Homo sapiens TASOR2 Protein TASOR 2 (entries 1 to 168 of 336)

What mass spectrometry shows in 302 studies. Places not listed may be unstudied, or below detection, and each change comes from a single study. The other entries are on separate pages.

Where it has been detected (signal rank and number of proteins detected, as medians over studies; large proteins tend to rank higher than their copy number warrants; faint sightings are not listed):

Merkel cell carcinoma xenograft tumor (Homo sapiens with Mus musculus) — rank 660 of 11000 (1 study)
D283 Med cells — rank 780 of 9600 (1 study)
cultured breast cell line — rank 1200 of 6900 (1 study)
OCI-Ly1 cells — rank 1400 of 7900 (1 study)
cardiac organoids — rank 1300 of 6600 (1 study)
KBM-7 cells — rank 1400 of 7500 (1 study)
KYSE-270 cells — rank 1500 of 8300 (1 study)
RKO cells — rank 1400 of 7000 (5 studies, 1200 to 2900)
LS174T cells — rank 1400 of 6000 (1 study)
MKL-1 cells (Homo sapiens with Merkel cell polyomavirus) — rank 1400 of 3900 (1 study)
NCI-H929 cells — rank 2100 of 8500 (1 study)
ovarian clear cell carcinoma cells — rank 1800 of 6100 (1 study)
1321N1 cells — rank 2500 of 11000 (1 study)
MO3.13 cells — rank 1100 of 2000 (1 study)
RC-K8 cells — rank 2200 of 7800 (1 study)
MCF7 and T47D cells — rank 2200 of 7400 (1 study)
GAMG cells — rank 2100 of 6600 (1 study)
JJN-3 cells — rank 2500 of 8400 (1 study)
HSMM-C3 cells — rank 1700 of 4100 (1 study)
iPSC-derived midbrain progenitor cells — rank 2200 of 6700 (1 study)
MKN cells — rank 1300 of 2200 (1 study)
renal proximal tubular epithelial cells (Homo sapiens with BK polyomavirus) — rank 2400 of 7500 (1 study)
RCC4 cells — rank 2200 of 6300 (1 study)
BT-20 cells — rank 2500 of 8100 (1 study)
pancreatic cancer cells — rank 2100 of 5900 (2 studies, 1700 to 2600)
HT-29 cells — rank 2400 of 7500 (3 studies, 460 to 5700)
HaCaT cells (Homo sapiens with Human alphaherpesvirus 1) — rank 2100 of 5800 (1 study)
renal proximal tubular epithelial cells — rank 2500 of 7500 (1 study)
TIG-3 cells — rank 2400 of 6700 (1 study)
A2780 cells — rank 2500 of 7300 (1 study)
KM12 cells — rank 2400 of 6700 (1 study)
KM12L4a cells — rank 2200 of 5600 (1 study)
NUGC cells — rank 1400 of 2200 (1 study)
HFFF-TERT fibroblasts (Homo sapiens with human cytomegalovirus) — rank 2300 of 5800 (1 study)
CD4+ T cells — rank 2700 of 7700 (1 study)
MFM223 and MDA-MB-231 cells — rank 2600 of 6900 (1 study)
A549-ACE2 cells (Homo sapiens with Severe acute respiratory syndrome-related coronavirus) — rank 2400 of 5700 (1 study)
MEL202 R625G-DEG cells — rank 2800 of 7900 (1 study)
Caco-2 cells — rank 2600 of 6800 (3 studies, 1300 to 4700)
urothelial cells (Homo sapiens with BK polyomavirus) — rank 2800 of 7500 (1 study)
MDA-MB-468 cells — rank 3400 of 11000 (1 study)
Huh7 cells (Homo sapiens with Severe acute respiratory syndrome coronavirus 2) — rank 2900 of 7600 (1 study)
meninges — rank 1600 of 2400 (1 study)
U937 cells — rank 2900 of 7300 (1 study)
urothelial cells — rank 2900 of 7500 (1 study)
293T cells — rank 3000 of 7600 (1 study)
giant cell tumor of bone cells — rank 2900 of 7000 (1 study)
293T cells (Homo sapiens with Severe acute respiratory syndrome coronavirus 2) — rank 3000 of 7600 (1 study)
MCF7 cells — rank 3000 of 7600 (10 studies, middle half 2300 to 3700)
medulloblastoma — rank 3100 of 8200 (1 study)
HT-1080 cells — rank 3200 of 8500 (2 studies, 2900 to 3500)
NB1 cells — rank 3200 of 8300 (2 studies, 1800 to 4600)
medulloblastoma tumor — rank 3200 of 8300 (1 study)
LNCaP AI cells — rank 2900 of 6700 (1 study)
GP2d cells — rank 2800 of 6200 (1 study)
SK-MEL-28 cells — rank 3700 of 11000 (1 study)
A549 cells (Homo sapiens with Influenza B virus) — rank 2600 of 5300 (1 study)
N/TERT-1 keratinocytes — rank 3000 of 6900 (1 study)
22Rv1 cells — rank 2700 of 5400 (2 studies, 2400 to 2900)
peripheral blood leukemia cells — rank 2700 of 5600 (1 study)
BeWo b30 cells — rank 2300 of 4000 (1 study)
Huh7 cells (Homo sapiens with MERS coronavirus) — rank 3000 of 6900 (1 study)
HFFF-TERT fibroblasts (Homo sapiens with Human betaherpesvirus 5) — rank 2900 of 6200 (1 study)
iPSC-derived astrocytes — rank 3000 of 6900 (3 studies, 2400 to 3200)
T-ALL cells — rank 2600 of 4800 (2 studies, 350 to 4800)
Flp-In T-REx 293 cells — rank 3400 of 8300 (1 study)
MIA PaCa-2 cells — rank 3100 of 6800 (5 studies, 2500 to 4900)
HEK293T cells — rank 3200 of 7300 (15 studies, middle half 2000 to 4500)
SNU-C5 cells (Homo sapiens with Escherichia coli) — rank 3700 of 9100 (1 study)
SH-SY5Y cells — rank 3400 of 8000 (10 studies, middle half 2500 to 4500)
LS180 cells — rank 4000 of 11000 (1 study)
BE(2)-C cells — rank 2900 of 5400 (2 studies, 650 to 5100)
fibroblasts (Homo sapiens with Murine respirovirus) — rank 3400 of 7300 (1 study)
Huh7 cells — rank 3400 of 7500 (6 studies, 2700 to 5000)
HFFF-TERT fibroblasts (Homo sapiens with Vaccinia virus) — rank 3300 of 6900 (2 studies, 3200 to 3400)
embryonic stem cells — rank 3500 of 8000 (4 studies, 3000 to 5300)
MelJuSo cells — rank 2800 of 5000 (2 studies, 1300 to 4400)
HAP1 cells — rank 3400 of 7100 (10 studies, middle half 2300 to 4000)
HFFF-TERT fibroblasts — rank 3300 of 6900 (2 studies, 3200 to 3400)
trophectoderm-like cells — rank 3700 of 8600 (1 study)
SNU-C5 cells — rank 3600 of 8000 (1 study)
LS1034 cells — rank 3600 of 7900 (1 study)
NCI-H1568 cells — rank 3500 of 7200 (1 study)
colorectal cancer organoids — rank 3300 of 6200 (1 study)
SW480 cells — rank 3300 of 6500 (3 studies, 3000 to 5800)
SUM159PT cells — rank 3300 of 6400 (3 studies, 2300 to 3500)
ARPE-19 cells — rank 3800 of 8300 (1 study)
DKFZ-BT40 cells — rank 3200 of 5600 (1 study)
prostate cancer cells — rank 3900 of 8400 (2 studies, 3700 to 4000)
osteosarcoma cells — rank 3600 of 7100 (1 study)
embryoid bodies — rank 3600 of 7200 (1 study)
SCC13 cells — rank 2800 of 4400 (1 study)
THP-1 cells — rank 3200 of 5700 (2 studies, 2500 to 3900)
U2OS cells — rank 3600 of 7400 (7 studies, 2400 to 5600)
HMC3 cells — rank 3800 of 8100 (2 studies, 3000 to 4600)
head and neck squamous cell carcinoma tumor — rank 4100 of 9200 (1 study)
A375 cells — rank 3600 of 7000 (4 studies, 2800 to 5300)
T-REx-293 cells — rank 3600 of 7100 (2 studies, 2200 to 5100)
HUVEC-CS cells — rank 3300 of 5900 (1 study)
MM.1S cells — rank 4000 of 8300 (1 study)
HaCaT cells — rank 4000 of 8400 (3 studies, 2100 to 5800)
OV231 cells — rank 3700 of 7200 (1 study)
HCT116 cells — rank 3600 of 6700 (15 studies, middle half 2500 to 3900)
hESC-derived organoids — rank 3700 of 7200 (1 study)
bone marrow mesenchymal stem cells — rank 3700 of 7100 (1 study)
SEM cells — rank 4000 of 8100 (1 study)
BT-549 cells — rank 3800 of 7500 (1 study)
LM2 cells — rank 3800 of 7400 (1 study)
WaGa cells (Homo sapiens with Merkel cell polyomavirus) — rank 2900 of 4200 (1 study)
neural progenitor cells — rank 3800 of 7500 (2 studies, 2900 to 4800)
HEK293 cells — rank 4000 of 8100 (13 studies, middle half 3400 to 4700)
VL-17A cells — rank 3500 of 6100 (1 study)
H4 cells — rank 3200 of 5100 (1 study)
cancer cell lines — rank 3800 of 6900 (2 studies, 3000 to 4600)
SU.86.86 cells — rank 4000 of 7900 (1 study)
HepG2 cells — rank 4100 of 8000 (8 studies, middle half 2400 to 5000)
DKFZ-BT66 cells — rank 3500 of 5700 (1 study)
SK-N-BE(2) cells — rank 3500 of 5600 (1 study)
mesenchymal stem cells — rank 3900 of 6900 (2 studies, 3300 to 4500)
testis — rank 3600 of 5700 (1 study)
induced pluripotent stem cells — rank 4200 of 7800 (9 studies, middle half 3100 to 4700)
DLD-1 cells — rank 4500 of 9300 (2 studies, 3400 to 5700)
THP-1 macrophages — rank 3500 of 5500 (2 studies, 3300 to 3800)
SK-N-BE(2) cells (Homo sapiens with Human alphaherpesvirus 3) — rank 3600 of 5600 (1 study)
MOLT-4 cells — rank 3400 of 5000 (1 study)
LNCaP cells — rank 4200 of 7600 (2 studies, 2800 to 5600)
HEK293 Flp-In cells — rank 4400 of 8400 (1 study)
Huh7 cells (Homo sapiens with SARS coronavirus) — rank 3900 of 6500 (1 study)
Mast97 cells — rank 4500 of 8700 (1 study)
fibroblasts — rank 4200 of 7500 (2 studies, 3300 to 5000)
iPSC-derived cardiomyocytes — rank 5100 of 11000 (1 study)
fibroblasts (Homo sapiens with Human betaherpesvirus 5) — rank 4000 of 6900 (1 study)
TT cells — rank 4400 of 8100 (1 study)
osteoblasts — rank 4100 of 7100 (1 study)
lung tumor — rank 4100 of 6800 (2 studies)
MDA-MB-231 cells — rank 4600 of 8500 (4 studies, 3800 to 5200)
SW1990 cells — rank 4200 of 7000 (1 study)
Calu-3 cells — rank 4300 of 7400 (1 study)
naive T cells — rank 3700 of 5400 (1 study)
MAST109 cells — rank 4700 of 8700 (1 study)
K562 cells — rank 4500 of 7700 (5 studies, 1700 to 5700)
choroid plexus organoids — rank 4100 of 6300 (1 study)
Jurkat cells — rank 4500 of 7700 (5 studies, 1300 to 5800)
TEX cells — rank 4200 of 6800 (1 study)
skin fibroblasts — rank 4200 of 6500 (2 studies, 2700 to 5800)
colon cancer cells — rank 4100 of 6100 (1 study)
A549 cells — rank 4700 of 8100 (6 studies, 2300 to 6000)
RD cells — rank 4600 of 7700 (2 studies, 3400 to 5800)
foreskin fibroblasts — rank 4500 of 7200 (1 study)
KCNR cells — rank 5000 of 8700 (1 study)
A549 cells (Homo sapiens with Influenza A virus) — rank 5000 of 8800 (2 studies, 4500 to 5600)
PSN1 cells — rank 5100 of 8900 (1 study)
Caco-2 cells (Homo sapiens with Severe acute respiratory syndrome coronavirus 2) — rank 4600 of 7400 (1 study)
cultured cancer cells — rank 4900 of 8300 (1 study)
H460 cells — rank 4400 of 6500 (1 study)
iPSC-derived endothelial cells — rank 4400 of 6700 (1 study)
A431 cells — rank 4900 of 8000 (2 studies, 4400 to 5300)
2-cell embryo — rank 4300 of 6100 (1 study)
PEO1 cells — rank 4300 of 6300 (1 study)
SNU-423 cells — rank 4500 of 6600 (1 study)
iPSC-derived neural cells — rank 5000 of 8300 (1 study)
PANC-1 cells — rank 5000 of 8200 (2 studies, 4900 to 5200)
SK-MEL-147 cells — rank 4900 of 8000 (1 study)
H1299 cells — rank 4800 of 7500 (2 studies, 4300 to 5400)
Calu-3 cells (Homo sapiens with Severe acute respiratory syndrome coronavirus 2) — rank 4800 of 7400 (2 studies, 4700 to 4900)
Hep3B2.1-7 cells — rank 4500 of 6600 (1 study)
lentoid bodies — rank 5200 of 8700 (1 study)
iPSC-derived astrocytes (Homo sapiens with JC polyomavirus) — rank 4900 of 7600 (1 study)